Equus caballus PIN4, Peptidyl-prolyl cis-trans isomerase

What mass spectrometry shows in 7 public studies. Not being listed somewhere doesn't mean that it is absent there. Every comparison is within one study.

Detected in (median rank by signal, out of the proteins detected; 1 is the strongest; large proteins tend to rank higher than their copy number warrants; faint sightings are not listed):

- endometrium — rank 1300 of 2000 (1 study)
- left atrium — rank 1600 of 3100 (3 studies, 790 to 2500)
- left ventricle — rank 1800 of 3600 (2 studies, 1200 to 2400)
- superficial digital flexor tendon — rank 2000 of 4600 (1 study)
- myofibroblasts — rank 1800 of 3200 (1 study)
- right atrium — rank 2100 of 3900 (2 studies, 1600 to 2600)
- deep digital flexor tendon — rank 2100 of 3900 (1 study)
- articular cartilage — rank 1900 of 3000 (1 study)
- right ventricle — rank 2500 of 4600 (1 study)
- common digital extensor tendon — rank 2300 of 3800 (1 study)